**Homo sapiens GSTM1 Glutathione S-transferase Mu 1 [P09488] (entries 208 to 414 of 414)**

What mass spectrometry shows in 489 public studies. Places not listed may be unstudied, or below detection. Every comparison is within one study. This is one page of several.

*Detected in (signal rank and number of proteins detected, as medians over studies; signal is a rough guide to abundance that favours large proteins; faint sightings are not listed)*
- colon organoids: rank 2700 of 7400 (1 study)
- OCI-AML2 cells: rank 2400 of 6100 (1 study)
- hTERT RPE-1 cells: rank 2800 of 7800 (2 studies, 1500 to 4100)
- honeycomb cyst airway: rank 1900 of 3500 (1 study)
- nasal mucosa: rank 2000 of 4000 (1 study)
- peripheral blood leukemia cells: rank 2400 of 5600 (2 studies, 2300 to 2400)
- pancreas: rank 2500 of 6400 (3 studies, 870 to 3600)
- low-grade serous ovarian carcinoma cell lines: rank 2300 of 5500 (1 study)
- midbrain organoids: rank 2500 of 6300 (1 study)
- monocyte-derived macrophages: rank 2400 of 5700 (6 studies, 1200 to 3000)
- tumor interstitial fluid: rank 1500 of 2200 (1 study)
- K029A cells: rank 2600 of 6600 (1 study)
- Ewing sarcoma xenograft tumors (Homo sapiens with Mus musculus): rank 2400 of 5600 (1 study)
- ileum: rank 1900 of 3500 (1 study)
- AML cells: rank 2500 of 6000 (1 study)
- bone marrow mesenchymal stromal cells: rank 2500 of 5800 (1 study)
- hepatic stellate cells: rank 2600 of 6400 (1 study)
- dental plaque (microbial community with Homo sapiens): rank 1600 of 2500 (1 study)
- 2-cell embryo: rank 2500 of 6100 (1 study)
- myospheres: rank 1600 of 2500 (1 study)
- lung: rank 1800 of 3200 (6 studies, 880 to 6000)
- sensorimotor cortex: rank 1900 of 3200 (1 study)
- umbilical vein endothelial cells: rank 2500 of 5900 (3 studies, 1400 to 3300)
- peripheral blood AML blasts: rank 2500 of 5500 (1 study)
- embryonic stem cells: rank 3200 of 9000 (3 studies, 3000 to 5400)
- medulloblastoma: rank 2800 of 7200 (1 study)
- parietal cortex: rank 2000 of 3700 (1 study)
- monocytes: rank 2100 of 3900 (1 study)
- CA1 region of hippocampus: rank 2500 of 5300 (1 study)
- kidney: rank 1900 of 3000 (3 studies, 490 to 2800)
- cortical plate: rank 1700 of 2600 (1 study)
- SGBS preadipocytes: rank 1800 of 2600 (1 study)
- HSMM-C3 cells: rank 2200 of 4100 (1 study)
- cortical organoids: rank 2000 of 3400 (1 study)
- cardiac microtissue: rank 2000 of 3300 (1 study)
- Huh7 cells (Homo sapiens with SARS coronavirus): rank 2900 of 6500 (1 study)
- pancreatic cancer cells: rank 3000 of 7000 (2 studies, 2400 to 3700)
- JJN-3 cells: rank 3400 of 8400 (1 study)
- ME-1 cells: rank 2800 of 5800 (1 study)
- 3D bone model: rank 2100 of 3300 (1 study)
- colorectal tumor: rank 2300 of 4000 (3 studies, 1800 to 3300)
- trophectoderm-like cells: rank 3400 of 8600 (1 study)
- mammary epithelial and breast cancer cell lines: rank 2400 of 4300 (1 study)
- lung tumor: rank 2200 of 3500 (3 studies, 1800 to 2400)
- double-positive cells: rank 2800 of 5800 (1 study)
- cardiac endothelial cells: rank 3500 of 8400 (1 study)
- ovarian carcinoma: rank 2500 of 4400 (1 study)
- Huh7 cells: rank 3300 of 7600 (7 studies, 880 to 5000)
- Calu-3 cells (Homo sapiens with Severe acute respiratory syndrome coronavirus 2): rank 3300 of 7400 (1 study)
- aortic smooth muscle cells: rank 2800 of 5300 (1 study)
- keratinocytes: rank 2700 of 4900 (1 study)
- blood outgrowth endothelial cells: rank 3600 of 8300 (1 study)
- NCI-H929 cells: rank 3600 of 8500 (1 study)
- fibroblasts (Homo sapiens with Murine respirovirus): rank 3400 of 7300 (1 study)
- pancreatic duct-like organoids: rank 2600 of 4200 (1 study)
- bronchial epithelial cells: rank 2700 of 4600 (2 studies, 2500 to 3000)
- fibroblasts: rank 3500 of 7300 (3 studies, 1100 to 5300)
- Huh7 cells (Homo sapiens with Severe acute respiratory syndrome coronavirus 2): rank 3100 of 5900 (2 studies, 1300 to 5000)
- stem cell-derived cerebral organoids: rank 3100 of 5600 (1 study)
- coronary artery endothelial cells: rank 2900 of 4800 (1 study)
- SIG-M5 cells: rank 3200 of 5800 (1 study)
- U251 cells: rank 3100 of 5400 (1 study)
- BT-549 cells: rank 3700 of 7500 (1 study)
- induced neurons: rank 3800 of 7800 (2 studies, 3500 to 4100)
- granulosa cells: rank 2900 of 4600 (3 studies, 1000 to 3700)
- U2OS cells: rank 4000 of 8200 (2 studies, 2300 to 5600)
- iPSC-derived cardiomyocytes: rank 4100 of 8800 (2 studies)
- CD4+ CAR-T cells: rank 3100 of 5100 (1 study)
- iPSC-derived astrocytes (Homo sapiens with JC polyomavirus): rank 3900 of 7600 (1 study)
- SH-SY5Y cells: rank 4200 of 9200 (2 studies, 2200 to 6300)
- kidney tubulointerstitium: rank 3700 of 6800 (1 study)
- endothelial cells: rank 3000 of 4300 (1 study)
- AML blasts: rank 3400 of 5800 (2 studies, 2500 to 4300)
- embryoid bodies: rank 4300 of 9000 (1 study)
- heart left ventricle: rank 3700 of 6800 (2 studies, 3200 to 4300)
- lymphoma cell lines: rank 4400 of 9100 (1 study)
- soleus muscle: rank 3500 of 5800 (1 study)
- interventricular septum: rank 3400 of 5400 (1 study)
- PANC-1 cells: rank 4300 of 8600 (1 study)
- placenta barrier model: rank 3900 of 7000 (1 study)
- neurons: rank 3600 of 5800 (1 study)
- CD4+CCR6+ T cells: rank 3300 of 5000 (1 study)
- CD34+ hematopoietic stem/progenitor cells: rank 4100 of 7000 (1 study)
- germinal vesicle oocytes: rank 3900 of 6000 (1 study)
- HEK293T cells: rank 4700 of 9100 (2 studies, 4500 to 4900)
- NB4 cells: rank 3900 of 6000 (1 study)
- ovarian clear cell carcinoma cells: rank 3900 of 6100 (1 study)
- H441 cells: rank 4400 of 7700 (2 studies, 4400 to 4500)
- induced pluripotent stem cells: rank 4400 of 7700 (3 studies, 4200 to 4800)
- choroid plexus organoids: rank 4100 of 6300 (1 study)
- iPSC-derived myoblasts: rank 3900 of 5700 (1 study)
- iPSC-derived macrophages: rank 4400 of 7200 (2 studies, 3500 to 5400)
- liver sinusoidal endothelial cells: rank 4400 of 6800 (1 study)
- aortic endothelial cells: rank 5000 of 8600 (1 study)
- HepG2 cells: rank 5000 of 8400 (4 studies, 3900 to 6000)
- SW1463 cells: rank 5200 of 8600 (1 study)
- LM2 cells: rank 5000 of 7400 (1 study)
- LP-1 cells: rank 5500 of 8100 (1 study)
- DLD-1 cells: rank 6000 of 9300 (2 studies, 5700 to 6300)

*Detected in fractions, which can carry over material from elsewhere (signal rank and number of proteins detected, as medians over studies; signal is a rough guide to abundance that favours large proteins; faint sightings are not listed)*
- primary hepatocytes, culture medium: rank 78 of 870 (1 study)
- liver, S9 fraction: rank 110 of 850 (1 study)
- breast adipose tissue, extracellular vesicles: rank 320 of 2300 (1 study)
- Brodmann area 39 cortex, sarkosyl-insoluble fraction: rank 240 of 1200 (1 study)
- white matter, extracellular vesicles: rank 430 of 3500 (1 study)
- retina, extracellular vesicles: rank 270 of 1300 (1 study)
- hippocampus, lysis buffer extract: rank 500 of 4300 (1 study)
- bronchoalveolar lavage fluid, depleted of abundant proteins: rank 430 of 1700 (1 study)
- MDA-MB-231 cells, cytosol: rank 710 of 4200 (1 study)
- fibroblasts, cytosol: rank 1000 of 6100 (1 study)
- virions (Human betaherpesvirus 5 with Homo sapiens): rank 720 of 2800 (1 study)
- fibroblasts, cytosol (Homo sapiens with Murine respirovirus): rank 1100 of 5900 (1 study)
- KE-37 cells, centrosomes: rank 820 of 3000 (1 study)
- cerebral cortex, synaptoneurosomes: rank 1100 of 5400 (1 study)
- spinal cord, synaptoneurosomes: rank 1200 of 5500 (1 study)
- liver, microsomes: rank 1000 of 3800 (1 study)
- kidney organoids, extracellular matrix: rank 1000 of 3500 (1 study)
- vascular smooth muscle cells, extracellular vesicles: rank 1100 of 3900 (1 study)
- retina, lysis buffer extract: rank 1300 of 4400 (1 study)
- BLaER1 cells, chromatin: rank 1400 of 4800 (1 study)
- engineered vascular tissue, soluble extract: rank 2100 of 8100 (1 study)

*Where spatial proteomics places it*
- cytosol: SGBS adipocytes, SGBS preadipocytes
- cytoplasm: liver

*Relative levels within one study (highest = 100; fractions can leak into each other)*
- MDA-MB-231 cells 100, BT-549 cells 68, MDA-MB-453 cells 56, MDA-MB-468 cells 55, down to HCC1599 cells 48
- embryoid bodies 100, embryonic stem cells 57, foreskin fibroblasts 28
- Kasumi-1 cells 100, EOL-1 cells 68, HEL92.1.7 cells 61, KG-1a cells 60, down to SD-1 cells 1
- COG-LL-394h cells 100, RCH-ACV cells 97, 380 cells 89, MOLT-14 cells 84, down to NALM-16 cells 10
- Jurkat cells 100, HEK293T cells 36, SK-N-AS cells 26, CAL-33 cells 4
- RPE1 cells 100, HEK293T cells 6, U2OS cells 4, HCT116 cells 3
- Huh7 cells 100, HuH-6 cells 35, PLC/PRF/5 cells 33, HuH-1 cells 20, down to HLE cells 1
- Huh7 cells 100, Huh-6 cells 35, PLC/PRF/5 cells 33, HuH-1 cells 20, down to HLE cells 1
- NCI-H1437 cells culture medium 100
- MDA-MB-231 cells 100, BT-549 cells 4, MCF10A cells 2

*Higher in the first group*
- human BT474 breast cancer cells | 20 µM E2 vs untreated | 1.9x (n=4)
- 10-week cortical organoids differentiated from human induced pluripotent stem cells vs human induced pluripotent stem cells (UCLiOO017-A-1 line) | cortical organoids (BrainPhys medium) vs undifferentiated iPSCs | 2x (n=3)
- human neocortex-derived neuroepithelial stem cell cultures | 60 days of differentiation vs undifferentiated stem cells | 2.7x (n=3)
- human neocortex-derived neuroepithelial stem cell cultures | 90 days of differentiation vs undifferentiated stem cells | 5.1x (n=3)
- adipocytes differentiated in culture from stromal vascular fraction cells of human subcutaneous adipose tissue | rosiglitazone vs solvent control | 1.7x (n=7)
- embryoid bodies differentiated from human H9 embryonic stem cells vs human H9 embryonic stem cells | embryoid body differentiation vs undifferentiated stem cells | 1.7x (n=3)
- immature hepatocytes (day 16 of differentiation) derived from human embryonic stem cells | HNF4A DNA-binding domain deletion vs wild type, at day 16 | 1.5x (n=4)
- human HL-60 acute myeloid leukemia cells | venetoclax-azacitidine resistant subline vs parental | quantified only in resistant (n=4)
- H9 human embryonic stem cells differentiating into induced neurons by NGN2 induction | day 2 vs day 0 of neuronal differentiation | 1.4x (n=2)
- H9 human embryonic stem cells differentiating into induced neurons by NGN2 induction | day 4 vs day 0 of neuronal differentiation | 1.9x (n=2)
- H9 human embryonic stem cells differentiating into induced neurons by NGN2 induction | day 6 vs day 0 of neuronal differentiation | 2.1x (n=2)
- H9 human embryonic stem cells differentiating into induced neurons by NGN2 induction | day 8 vs day 0 of neuronal differentiation | 2.1x (n=2); this study has 2 more such comparisons
- human iPSC-derived cardiomyocytes | day 60 vs day 5 of maturation, cTnC D65A mutant | quantified only in D65A day 60 flat (n=3)
- primary non-small cell lung tumours from patients | squamous cell carcinoma vs adenocarcinoma | 5.2x (n=24)
- human MDA-MB-231 triple-negative breast cancer cells | cisplatin-resistant vs cisplatin-sensitive | 1.6x (n=3)
- human MDA-MB-231 breast cancer cells vs human MCF-10A breast epithelial cells | MDA-MB-231 triple-negative breast cancer cells vs non-tumorigenic MCF-10A cells | 40x (n=9)
- human OCI-Ly8 diffuse large B cell lymphoma cells | DOT1L inhibitor plus EZH2 inhibitor vs DMSO | 2x (n=4)
- human high-grade serous ovarian cancer cells | BCL2 inhibitor (72 h) vs DMSO | 1.8x (n=3)
- human high-grade serous ovarian cancer cells | MEK inhibitor (72 h) vs DMSO | 2x (n=3)
- human PANC-1 pancreatic cancer cells | RMC-7977 (24 h) vs DMSO | 1.9x (n=3)
- human PANC-1 pancreatic cancer cells | RMC-7977 (168 h) vs DMSO | 3.9x (n=3)
- in vitro differentiated human SGBS adipocytes | rosiglitazone vs DMSO (8 days) | 1.5x (n=3)
- in vitro differentiated human SGBS adipocytes | 10 µM TBBPS vs DMSO (8 days) | 1.7x (n=4)
- formalin-fixed paraffin-embedded soft tissue sarcoma tumours from patients | leiomyosarcoma vs undifferentiated pleomorphic sarcoma | 2.1x (n=10)
- formalin-fixed paraffin-embedded soft tissue sarcoma tumours from patients | synovial sarcoma vs undifferentiated pleomorphic sarcoma | 1.5x (n=8)
- human pluripotent stem cells differentiating into cerebral organoids | 4 days vs 0 min of differentiation | 1.7x (n=4)
- human pluripotent stem cells differentiating into cerebral organoids | 8 days vs 0 min of differentiation | 2.6x (n=4)
- human SU-DHL-6 diffuse large B cell lymphoma cells | DOT1L inhibitor plus EZH2 inhibitor vs DMSO | 1.7x (n=4)
- post-mortem middle temporal lobe grey matter from human donors | late-onset Alzheimer's disease vs age-matched cognitively unimpaired older controls | 1.5x (n=31)
- human THP-1 monocytic cells | 40 nM bis-HTE-dd-cGAMP for 18 h vs untreated | 3.7x (n=4)

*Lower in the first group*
- human A673 Ewing sarcoma cells | 3D culture vs 2D adherent culture, control shGFP cells | 1.4x (n=3)
- human A673 Ewing sarcoma cells with doxycycline-inducible EWSR1-FLI1 shRNA | doxycycline-induced EWSR1-FLI1 knockdown vs untreated | 1.9x (n=3)
- primary B cells isolated from human peripheral blood and cultured | EBV infection (2 days) vs uninfected | 2.1x (n=3)
- primary B cells isolated from human peripheral blood and cultured | EBV infection (4 days) vs uninfected | 1.8x (n=3)
- primary B cells isolated from human peripheral blood and cultured | EBV infection (7 days) vs uninfected | 1.4x (n=3)
- primary chronic lymphocytic leukemia B cells from peripheral blood of patients, cultured ex vivo | 96 h after BCR stimulation vs before stimulation | 1.6x (n=6)
- formalin-fixed paraffin-embedded tissue from colorectal cancer patients | primary colorectal cancer tumour vs normal colon tissue | 2.3x (n=16)
- colon tissue from colorectal cancer patients | colorectal cancer tumor vs adjacent normal tissue | 2.5x (n=45)
- colorectal adenocarcinoma tissue of colorectal cancer patients vs colonic mucosa of colorectal cancer patients | colorectal adenocarcinoma vs matched benign colonic mucosa | 2.5x (n=15)
- differentiated human HepaRG hepatocyte-like cells | middle-dose deoxynivalenol vs DMSO vehicle | 2.1x (n=4)
- differentiated human HepaRG hepatocyte-like cells | high-dose deoxynivalenol vs DMSO vehicle | 2.5x (n=4)
- human HFFF-TERT fibroblasts | MG132 (from 2 h after infection) vs no MG132, in vaccinia virus infection at 12 h | 1.4x (n=3)
- human HT-1080 cells | PSTK knockout vs wild type | 2.5x (n=5)
- human Ff-I01 iPSCs differentiated into hepatocyte-like cells in 2D culture | day 4 of differentiation vs day 0 iPSCs | 1.6x (n=2)
- human Ff-I01 iPSCs differentiated into hepatocyte-like cells in 2D culture | day 7 of differentiation vs day 0 iPSCs | 3x (n=3)
- human Ff-I01 iPSCs differentiated into hepatocyte-like cells in 2D culture | day 9 of differentiation vs day 0 iPSCs | 2.8x (n=3)
- human Ff-I01 iPSCs differentiated into hepatocyte-like cells in 2D culture | day 11 of differentiation vs day 0 iPSCs | 3.6x (n=3); this study has 3 more such comparisons
- human JMSU1 bladder cancer cells | erdafitinib-resistant vs parental | 2.2x (n=3)
- liver tissue of hepatocellular carcinoma patients | hepatocellular carcinoma tumor vs matched adjacent non-tumor tissue | 8x (n=8)
- immune cell-depleted cell pellets (tumor, hepatocyte and stromal cells) from liver tissue of patients with hepatocellular carcinoma | hepatocellular carcinoma tumor vs adjacent non-tumorous liver | 5.8x (n=29)
- RIPA-soluble protein fraction of human liver tissue | severe alcohol-related hepatitis vs healthy liver | 44x (n=11)
- RIPA-soluble protein fraction of human liver tissue | alcohol-related cirrhosis vs healthy liver | 23x (n=11)
- human MDA-MB-231 breast cancer cells | Melbourne Medium vs conventional DMEM, both in 2D culture | 1.5x (n=4)
- human MHH-ES-1 Ewing sarcoma cells with doxycycline-inducible EWSR1-FLI1 shRNA | doxycycline-induced EWSR1-FLI1 knockdown vs untreated | 2.7x (n=3)
- primary human myotubes differentiated in culture from skeletal muscle myoblasts in serum-free medium | day 10 vs day 1 of differentiation, with IGF1 | 3.7x (n=4)
- human RD embryonal rhabdomyosarcoma cells | STAU1 knockdown vs control | 1.9x (n=3)
- human umbilical vein endothelial cells (HUVEC) cultured under flow or static conditions | laminar shear stress vs static | 2.6x (n=4)

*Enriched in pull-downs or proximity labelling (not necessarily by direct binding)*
- probe-labelled proteins enriched by NeutrAvidin pull-down from human Jurkat cells | probe 5a (2 µM, 1 h) vs DMSO | 4.8x (n=3)
- probe-labelled proteins enriched by NeutrAvidin pull-down from human Jurkat cells | probe 5f (2 µM, 1 h) vs DMSO | 9.2x (n=3)
- biotin-azide Neutravidin pull-downs of photo-crosslinked probe-labelled proteins from human SJSA-1 cells | OB-b3 probe (1 µM) vs null probe (20 µM) | quantified only in OB-b3 probe (n=4)
- biotin-azide Neutravidin pull-downs of photo-crosslinked probe-labelled proteins from human SJSA-1 cells | OP-1 probe (10 µM) vs null probe (20 µM) | quantified only in OP-1 probe (n=4)
- biotin-azide Neutravidin pull-downs of photo-crosslinked probe-labelled proteins from human SJSA-1 cells | PP-2 probe (5 µM) vs null probe (20 µM) | quantified only in PP-2 probe (n=4)

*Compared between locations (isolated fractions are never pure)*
- Homo sapiens | primary adipocytes vs stromal vascular fraction | 3x higher (n=7)
- Homo sapiens CD4+ T cells | nucleus vs cytosol, resting cells | 5.8x lower (n=3)
- Homo sapiens CD4+ T cells | membrane/organelle fraction vs cytosol, resting cells | 3.5x lower (n=3)
- Homo sapiens | HepG2 cells vs PH5CH hepatocytes | 7.4x higher (n=3)
- Homo sapiens | low-density vs normal-density neutrophils, both after surgery | 7.6x lower (n=4)
- human neural stem cells | nucleus vs whole cell input | 1.6x lower (n=4)
- human neural stem cells | nucleus vs cytosol | 1.9x lower (n=4)
- Homo sapiens | hSYN1::dTomato+ neurons vs SOX2::EGFP+ progenitors at day 40 | 2.3x lower (n=3)
- Homo sapiens | hSYN1::dTomato+ neurons vs SOX2::EGFP+ progenitors at day 60 | 2x lower (n=3)
- Homo sapiens | hSYN1::dTomato+ neurons vs SOX2::EGFP+ progenitors at day 90 | 1.9x lower (n=3)
- Homo sapiens | hSYN1::dTomato+ neurons vs SOX2::EGFP+ progenitors at day 120 | 1.5x lower (n=3)
- Homo sapiens | ductal organoids vs exocrine tissue | 32x lower (n=2)
- Homo sapiens | stroma vs tumor epithelium | 2.2x higher (n=15)